## CEP3 Centromere DNA-binding protein complex CBF3 subunit B in Saccharomyces cerevisiae

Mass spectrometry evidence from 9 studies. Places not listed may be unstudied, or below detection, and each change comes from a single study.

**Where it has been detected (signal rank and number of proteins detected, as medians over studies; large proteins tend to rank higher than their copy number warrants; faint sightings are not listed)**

  cultured cells — #2500 of 3900 (6 studies, 1400 to 2900)

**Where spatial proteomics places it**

  nucleus — yeast cells

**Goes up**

  nitrogen limitation (C/N 50) vs carbon limitation, in Saccharomyces cerevisiae chemostat cultures at dilution rate 0.2 per hour: 1.4x (n=2)

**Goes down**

  Zeocin vs untreated, in wild-type cells, in chromatin fraction of alpha-factor G1-arrested Saccharomyces cerevisiae cells: 1.8x (n=3)

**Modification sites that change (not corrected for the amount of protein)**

  S575 phosphorylation (P40969): nitrogen starvation vs exponential growth, wild type, in Saccharomyces cerevisiae wild-type cells grown in synthetic dextrose complete medium: 1.6x lower (n=6)